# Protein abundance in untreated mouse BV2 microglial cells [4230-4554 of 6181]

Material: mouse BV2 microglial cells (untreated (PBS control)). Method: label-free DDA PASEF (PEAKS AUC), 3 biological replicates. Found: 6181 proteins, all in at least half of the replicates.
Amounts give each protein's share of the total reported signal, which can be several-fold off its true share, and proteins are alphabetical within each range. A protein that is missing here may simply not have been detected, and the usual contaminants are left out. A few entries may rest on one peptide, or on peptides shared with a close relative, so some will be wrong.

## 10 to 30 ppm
gene_name	protein_id
Abl2	Q4JIM5
Acaa1b	Q8VCH0
Acadsb	Q9DBL1
Acsf3	Q3URE1
Adat3	Q6PAT0
Aga	Q64191
Aida	Q8C4Q6
Alad	P10518
Amfr	Q9R049
Ammecr1	Q9JHT5
Anapc13	Q8R034
Ankh	Q9JHZ2
Anks1a	P59672
Ap1s1	P61967
Ap3b2	Q9JME5
Aplp2	Q06335
Apobec3	Q99J72
App	P12023
Appbp2	Q9DAX9
Arl2	Q9D0J4
Armc6	Q8BNU0
Armc8	Q9DBR3
Atf2	P16951
Atl1	Q8BH66
B2m	P01887
B4galt1	P15535
Bcas3	Q8CCN5
Bckdha	P50136
Bcl2l13	P59017
Blnk	Q9QUN3
Bloc1s3	Q5U5M8
Bloc1s4	Q8VED2
Bola3	Q8CEI1
Bphl	Q8R164
Cactin	Q9CS00
Capn2	O08529
Capn7	Q9R1S8
Casp6	O08738
Cbll1	Q9JIY2
Cbx4	O55187
Cd68	P31996
Cdc123	Q8CII2
Cdk5	P49615
Cebpzos	Q8BTE5
Cep120	Q7TSG1
Cep85	Q8BMK0
Cetn3	O35648
Chm	Q9QXG2
Chrac1	Q9JKP8
Ciao3	Q7TMW6
Cirbp	P60824
Ckm	P07310
Clgn	P52194
Clp1	Q99LI9
Clybl	Q8R4N0
Cog3	Q8CI04
Commd3	Q63829
Comt	O88587
Cops7b	Q8BV13
Coq7	P97478
Crtap	Q9CYD3
Crtc2	Q3U182
Cul4a	Q3TCH7
Cybb	Q61093
Cyp11a1	Q9QZ82
Cyp4v2	Q9DBW0
Dcaf5	Q80T85
Dctn5	Q9QZB9
Ddc	O88533
Ddx28	Q9CWT6
Dgat1	Q9Z2A7
Dgcr8	Q9EQM6
Dhrs1	Q99L04
Dhx36	Q8VHK9
Dhx40	Q6PE54
Dis3l	Q8C0S1
Dnaaf2	Q8BPI1
Dnajc25	A2ALW5
Drosha	Q5HZJ0
Dsn1	Q9CYC5
Dusp12	Q9D0T2
Dync1li2	Q6PDL0
Dynll1	P63168
Eif2ak4	Q9QZ05
Elmo2	Q8BHL5
Enah	Q03173
Ephx1	Q9D379
Epm2aip1	Q8VEH5
Epn3	Q91W69
Erg28	Q9ERY9
Ergic2	Q9CR89
Etv3	Q8R4Z4
Fam120c	Q8C3F2
Fam136a	Q9CR98
Fam20c	Q5MJS3
Fam89b	Q9QUI1
Fastkd2	Q922E6
Fbxl15	Q91W61
Fbxo38	Q8BMI0
Fcgr1	P26151
Fech	P22315
Flcn	Q8QZS3
Flot2	Q60634
Flvcr1	B2RXV4
Fnip2	Q80TD3
Frmd4a	Q8BIE6
Frmd8	Q3UFK8
Fundc2	Q9D6K8
Gab3	Q8BSM5
Gabpb2	P81069
Gen1	Q8BMI4
Glrx2	Q923X4
Gmeb2	P58929
Gmfg	Q9ERL7
Gnb1	P62874
Gne	Q91WG8
Golph3l	Q8R088
Gp49a	Gp49a
Gpr89	Q8BS95
H2bc12	Q8CGP1
Haspin	Q9Z0R0
Hmgn2	P09602
Ice1	E9Q286
Ice2	Q3UZ18
Ifi203	O35368
Ifi35	Q9D8C4
Ifit1	Q64282
Ifitm3	Q9CQW9
Il2rg	P34902
Impa1	O55023
Ina	P46660
Ino80	Q6ZPV2
Ipo8	Q7TMY7
Irak2	Q8CFA1
Irak3	Q8K4B2
Irak4	Q8R4K2
Isg20	Q9JL16
Ist1	Q9CX00
Itgax	Q9QXH4
Jak1	P52332
Jmy	Q9QXM1
Kalrn	A2CG49
Kansl3	A2RSY1
Klhl9	Q6ZPT1
Krr1	Q8BGA5
L2hgdh	Q91YP0
Lamb2	Q61292
Lamtor5	Q9D1L9
Ldb1	P70662
Lhpp	Q9D7I5
Lias	Q99M04
Lipa	Q9Z0M5
Lsm6	P62313
Lyn	P25911
Malt1	Q2TBA3
Manba	Q8K2I4
Mapk7	Q9WVS8
Marcksl1	P28667
Mast3	Q3U214
Mcm10	Q0VBD2
Mcph1	Q7TT79
Med11	Q9D8C6
Med16	Q6PGF3
Med27	Q9DB40
Med30	Q9CQI9
Med31	Q9CXU1
Mga	A2AWL7
Mgme1	Q9CXC3
Mical1	Q8VDP3
Mllt10	O54826
Mnt	O08789
Mrpl58	Q8R035
Mrps14	Q9CR88
Mrtfb	P59759
Msantd2	Q6NZR2
Msi1	Q61474
Mtfr2	Q8VED8
Mtmr3	Q8K296
Mtnd4	P03911
Mtrf1l	Q8BJU9
Mug1	P28665
Mvb12a	Q78HU3
Myh8	P13542
N4bp1	Q6A037
Ncor2	Q9WU42
Nde1	Q9CZA6
Ndufa3	Q9CQ91
Ndufb7	Q9CR61
Neil2	Q6R2P8
Nfatc3	P97305
Nfkbib	Q60778
Nin	Q61043
Nktr	P30415
Npat	Q8BMA5
Nsmce3	Q9CPR8
Nt5c3a	Q9D020
Nt5dc1	Q8C5P5
Nubpl	Q9CWD8
Nudcd3	Q8R1N4
Nudt7	Q99P30
Nuf2	Q99P69
Oard1	Q8R5F3
Ogfod3	Q9D136
Ogg1	O08760
Orc3	Q9JK30
P2rx7	Q9Z1M0
Paat	Q9D2Q3
Papolb	Q9WVP6
Parvg	Q9ERD8
Pcid2	Q8BFV2
Pcif1	P59114
Pcyox1	Q9CQF9
Pdk1	Q8BFP9
Pex13	Q9D0K1
Pfn3	Q9DAD6
Phf11	A6H5X4
Pick1	Q62083
Pik3r2	O08908
Plekha2	Q9ERS5
Pnpla2	Q8BJ56
Pold3	Q9EQ28
Pole2	O54956
Polr1e	Q8K202
Polr2m	Q6P6I6
Pop4	Q9CR08
Pou2f1	P25425
Ppip5k1	A2ARP1
Ppp2r2d	Q925E7
Prelid3b	Q9CYY7
Prpf18	Q8BM39
Ptcd1	Q8C2E4
Qsox2	Q3TMX7
R3hcc1	Q8BSI6
Rab2b	P59279
Rasa3	Q60790
Rcc1l	Q9CYF5
Rcor3	Q6PGA0
Reep5	Q60870
Rfx5	Q9JL61
Riok2	Q9CQS5
Rlim	Q9WTV7
Rmdn2	Q8BSE0
Rnf149	Q3U2C5
Rnf4	Q9QZS2
rp9	P97762
Rps27a	P62983
Samd9l	Q69Z37
Sapcd2	Q9D818
Satb2	Q8VI24
Sbno2	Q7TNB8
Scaf1	Q5U4C3
Sdc1	P18828
Sema4d	O09126
Sephs2	P97364
Sfxn3	Q91V61
Shc2	Q8BMC3
Shcbp1	Q9Z179
Sike1	Q9CPR7
Sil1	Q9EPK6
Slain2	Q8CI08
Slc19a1	P41438
Slc30a6	Q8BJM5
Smg6	P61406
Snrk	Q8VDU5
Sos1	Q62245
Sowahc	Q8C0J6
Spata13	Q5DU57
Spata7	Q80VP2
Spryd7	Q3TFQ1
St7	Q99M96
Stam	P70297
Stk17b	Q8BG48
Strip1	Q8C079
Stx18	Q8VDS8
Suv39h1	O54864
Tango6	Q8C3S2
Tax1bp1	Q3UKC1
Tbc1d10b	Q8BHL3
Tbc1d22a	Q8R5A6
Tbc1d8b	A3KGB4
Tceanc2	Q8R2M0
Tgfb1	P04202
Tgoln1	Q62313
Themis2	Q91YX0
Timm10b	Q9WV96
Tmem209	Q8BRG8
Tmem59	Q9QY73
Tmem9	Q9CR23
Tmlhe	Q91ZE0
Tmtc3	Q8BRH0
Tmx4	Q8C0L0
Tnrc18	Q80WC3
Tox4	Q8BU11
Tp53bp2	Q8CG79
Trappc5	Q9CQA1
Trpm7	Q923J1
Trps1	Q925H1
Trrap	Q80YV3
Tsr2	Q8C8T8
Tulp3	O88413
Txnip	Q8BG60
Ube2a	Q9Z255
Ube2g2	P60605
Ubp1	Q811S7
Ugdh	O70475
Usp22	Q5DU02
Usp42	B2RQC2
Utp14b	Q6EJB6
Utp23	Q9CX11
Vps4a	Q8VEJ9
Vps52	Q8C754
Wdr4	Q9EP82
Wdr92	Wdr92
Xaf1	Q5NBU8
Yeats4	Q9CR11
Ythdc2	B2RR83
Zadh2	Zadh2
Zcchc2	Q69ZB8
Zdhhc20	Q5Y5T1
Zfp37	P17141
Zfp62	Q8C827
Zfx	P17012
Zmym2	Q9CU65
Znf865	Q3U3I9
Zscan21	Q07231